LOC100801527 (Semialdehyde dehydrogenase NAD-binding domain-containing protein) in Glycine max [I1ND31]

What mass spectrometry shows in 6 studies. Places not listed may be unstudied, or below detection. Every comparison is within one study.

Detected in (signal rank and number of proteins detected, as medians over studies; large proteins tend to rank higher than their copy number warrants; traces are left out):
leaf	rank 780 of 4500 (2 studies, 770 to 800)
alternative protein food	rank 1000 of 4300 (1 study)
root	rank 1400 of 5500 (1 study)
miso (microbial community with Glycine max)	rank 680 of 1200 (1 study)
seed	rank 1200 of 3500 (1 study)